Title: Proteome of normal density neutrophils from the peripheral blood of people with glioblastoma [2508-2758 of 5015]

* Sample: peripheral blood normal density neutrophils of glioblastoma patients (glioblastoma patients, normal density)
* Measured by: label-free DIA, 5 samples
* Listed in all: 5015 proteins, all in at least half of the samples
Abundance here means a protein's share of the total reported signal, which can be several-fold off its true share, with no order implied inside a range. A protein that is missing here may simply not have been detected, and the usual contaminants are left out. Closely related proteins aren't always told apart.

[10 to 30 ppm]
* ABHD5 [Q8WTS1]
* ACBD3 [Q9H3P7]
* ACOX3 [O15254]
* AFG3L2 [Q9Y4W6]
* AOAH [P28039]
* ARFGEF2 [Q9Y6D5]
* ARFIP1 [P53367]
* ARHGAP12 [Q8IWW6]
* ARID1A [O14497]
* ARL11 [Q969Q4]
* ARL3 [P36405]
* ASMTL [O95671]
* ATE1 [O95260]
* ATP5MK [Q96IX5]
* B4GALT1 [P15291]
* BAG1 [Q99933]
* BCL7C [Q8WUZ0]
* BCLAF1 [Q9NYF8]
* BIRC6 [Q9NR09]
* BLOC1S1 [P78537]
* BLOC1S4 [Q9NUP1]
* BNIP2 [Q12982]
* BRCC3 [P46736]
* BUD31 [P41223]
* C2CD5 [Q86YS7]
* C7orf25 [Q9BPX7]
* CARD6 [Q9BX69]
* CARS2 [Q9HA77]
* CCDC47 [Q96A33]
* CCZ1B/CCZ1 [P86790]
* CD300A [Q9UGN4]
* CD37 [P11049]
* CD58 [P19256]
* CDS2 [O95674]
* CGAS [Q8N884]
* CHTOP [Q9Y3Y2]
* CLASP1 [Q7Z460]
* CLPB [Q9H078]
* CNTRL [Q7Z7A1]
* COPS5 [Q92905]
* CORO2A [Q92828]
* CPOX [P36551]
* CPQ [Q9Y646]
* CPSF2 [Q9P2I0]
* CST7 [O76096]
* CTCF [P49711]
* CTDP1 [Q9Y5B0]
* CTNNBL1 [Q8WYA6]
* CWF19L1 [Q69YN2]
* CYRIA [Q9H0Q0]
* DCAF7 [P61962]
* DDI2 [Q5TDH0]
* DDX41 [Q9UJV9]
* DEFA3 [P59666]
* DENND2D [Q9H6A0]
* DERL1 [Q9BUN8]
* DHX16 [O60231]
* DHX29 [Q7Z478]
* DIABLO [Q9NR28]
* DYNLL1 [P63167]
* ECI1 [P42126]
* EEF1E1 [O43324]
* EFL1 [Q7Z2Z2]
* EFR3A [Q14156]
* EMC7 [Q9NPA0]
* EPPK1 [P58107]
* ERGIC1 [Q969X5]
* EXOSC8 [Q96B26]
* FADD [Q13158]
* FAF2 [Q96CS3]
* FAU [P62861]
* FBXO6 [Q9NRD1]
* FCGRT [P55899]
* FGFR1OP2 [Q9NVK5]
* FKBP8 [Q14318]
* FUCA2 [Q9BTY2]
* GALE [Q14376]
* GALK2 [Q01415]
* GALNT7 [Q86SF2]
* GBP2 [P32456]
* GCHFR [P30047]
* GCNT1 [Q02742]
* GDAP2 [Q9NXN4]
* GGPS1 [O95749]
* GLUL [P15104]
* GNPAT [O15228]
* GOLGA2 [Q08379]
* GOLGB1 [Q14789]
* GSK3B [P49841]
* GUK1 [Q16774]
* HACD3 [Q9P035]
* HACD4 [Q5VWC8]
* HDDC2 [Q7Z4H3]
* HDLBP [Q00341]
* HELZ2 [Q9BYK8]
* HGSNAT [Q68CP4]
* HSPH1 [Q92598]
* IFIT2 [P09913]
* IGBP1 [P78318]
* IL17RA [Q96F46]
* IL1RAP [Q9NPH3]
* INTS3 [Q68E01]
* ITM2B [Q9Y287]
* JAML [Q86YT9]
* JMJD6 [Q6NYC1]
* KIF13B [Q9NQT8]
* KTN1 [Q86UP2]
* KYAT3 [Q6YP21]
* LAIR1 [Q6GTX8]
* LCMT1 [Q9UIC8]
* LEMD3 [Q9Y2U8]
* LETM1 [O95202]
* MACROH2A2 [Q9P0M6]
* MAP3K5 [Q99683]
* MAPRE2 [Q15555]
* METAP2 [P50579]
* METTL9 [Q9H1A3]
* MIA2 [Q96PC5]
* MIA3 [Q5JRA6]
* MPI [P34949]
* MSL1 [Q68DK7]
* MTDH [Q86UE4]
* MTHFS [P49914]
* MYLK [Q15746]
* NAA10 [P41227]
* NAGA [P17050]
* NAGLU [P54802]
* NAPG [Q99747]
* NBN [O60934]
* NCAPH [Q15003]
* NDC1 [Q9BTX1]
* NDUFA11 [Q86Y39]
* NDUFB9 [Q9Y6M9]
* NDUFS5 [O43920]
* NDUFV2 [P19404]
* NPL [Q9BXD5]
* NRBF2 [Q96F24]
* NT5C3A [Q9H0P0]
* NUDCD1 [Q96RS6]
* NUP188 [Q5SRE5]
* OGFRL1 [Q5TC84]
* OTULIN [Q96BN8]
* OXER1 [Q8TDS5]
* P2RX4 [Q99571]
* PABPC4 [Q13310]
* PAG1 [Q9NWQ8]
* PARP10 [Q53GL7]
* PARP9 [Q8IXQ6]
* PATL1 [Q86TB9]
* PCIF1 [Q9H4Z3]
* PDAP1 [Q13442]
* PDZD8 [Q8NEN9]
* PFKFB3 [Q16875]
* PHOSPHO1 [Q8TCT1]
* PHPT1 [Q9NRX4]
* PHYKPL [Q8IUZ5]
* PIGS [Q96S52]
* PLA2G4A [P47712]
* PNPLA2 [Q96AD5]
* PNPO [Q9NVS9]
* POGLUT3 [Q7Z4H8]
* PPIF [P30405]
* PPIG [Q13427]
* PPIL3 [Q9H2H8]
* PPP1R12C [Q9BZL4]
* PPP4R2 [Q9NY27]
* PPP6R2 [O75170]
* PPT1 [P50897]
* PPWD1 [Q96BP3]
* PRPF3 [O43395]
* PRPF38A [Q8NAV1]
* PRUNE2 [Q8WUY3]
* PTMA [P06454]
* PTP4A2 [Q12974]
* PURA [Q00577]
* PYM1 [Q9BRP8]
* QKI [Q96PU8]
* RAB1B [Q9H0U4]
* RABEP1 [Q15276]
* RANBP3 [Q9H6Z4]
* RBCK1 [Q9BYM8]
* RBM10 [P98175]
* RBM12B [Q8IXT5]
* RBM15 [Q96T37]
* RBM4 [Q9BWF3]
* RFC4 [P35249]
* RFT1 [Q96AA3]
* RNF13 [O43567]
* RPA3 [P35244]
* RPL38 [P63173]
* RXRA [P19793]
* SART1 [O43290]
* SCARB2 [Q14108]
* SEC61B [P60468]
* SEH1L [Q96EE3]
* SEL1L [Q9UBV2]
* SERPINC1 [P01008]
* SFSWAP [Q12872]
* SGTA [O43765]
* SHC1 [P29353]
* SIPA1L1 [O43166]
* SLC12A6 [Q9UHW9]
* SLC12A9 [Q9BXP2]
* SLC25A10 [Q9UBX3]
* SLC25A4 [P12235]
* SNF8 [Q96H20]
* SNRPA [P09012]
* SNX18 [Q96RF0]
* SP110 [Q9HB58]
* SPAST [Q9UBP0]
* SPN [P16150]
* SPPL2A [Q8TCT8]
* SRGAP2 [O75044]
* STAM2 [O75886]
* STK17B [O94768]
* STOML2 [Q9UJZ1]
* SVIP [Q8NHG7]
* SYMPK [Q92797]
* SYTL5 [Q8TDW5]
* TACC3 [Q9Y6A5]
* TBC1D10B [Q4KMP7]
* TBCD [Q9BTW9]
* TCEA1 [P23193]
* TECPR1 [Q7Z6L1]
* TFG [Q92734]
* THOC6 [Q86W42]
* THUMPD1 [Q9NXG2]
* TIAL1 [Q01085]
* TM6SF1 [Q9BZW5]
* TM9SF3 [Q9HD45]
* TM9SF4 [Q92544]
* TMBIM1 [Q969X1]
* TMEM167A [Q8TBQ9]
* TMEM192 [Q8IY95]
* TRAF6 [Q9Y4K3]
* TRAPPC12 [Q8WVT3]
* TRAPPC13 [A5PLN9]
* TTPAL [Q9BTX7]
* TUBAL3 [A6NHL2]
* UBE4B [O95155]
* UPF2 [Q9HAU5]
* USP25 [Q9UHP3]
* VIPAS39 [Q9H9C1]
* VPS26C [O14972]
* WDR20 [Q8TBZ3]
* WDR7 [Q9Y4E6]
* WDR77 [Q9BQA1]
* WDR91 [A4D1P6]
* WWP2 [O00308]
* XRCC4 [Q13426]
* ZW10 [O43264]